== Cochlin (COCH), Gallus gallus ==

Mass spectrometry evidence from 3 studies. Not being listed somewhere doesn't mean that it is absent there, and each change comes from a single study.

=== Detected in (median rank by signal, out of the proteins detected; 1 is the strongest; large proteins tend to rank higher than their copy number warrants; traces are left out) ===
egg vitelline membrane  no. 33 of 120 (1 study)
liver  no. 2500 of 5300 (1 study)

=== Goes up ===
chondrogenic micromass cultures from chicken embryonic limb bud chondroprogenitor cells | day 15 vs day 1 of chondrogenic culture | quantified only in Day 15 (n=3)

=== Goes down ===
vitelline membrane of eggs from laying hens | 28 days storage at 20°C vs freshly laid | 4x (n=4)
vitelline membrane of eggs from laying hens | 28 days storage at 20°C vs 28 days at 4°C | 3.3x (n=6)